**Os04g0252200 Probable cleavage and polyadenylation specificity factor subunit 1 in Oryza sativa [Q7XWP1]**

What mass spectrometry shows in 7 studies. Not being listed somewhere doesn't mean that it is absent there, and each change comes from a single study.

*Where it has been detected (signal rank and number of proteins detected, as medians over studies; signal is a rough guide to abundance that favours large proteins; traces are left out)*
• leaf (Oryza sativa with Magnaporthe oryzae)	no. 800 of 2300 (1 study)
• leaf	no. 2900 of 6800 (6 studies, 980 to 4100)
• seedling	no. 2500 of 4200 (1 study)
• seed	no. 3200 of 6000 (1 study)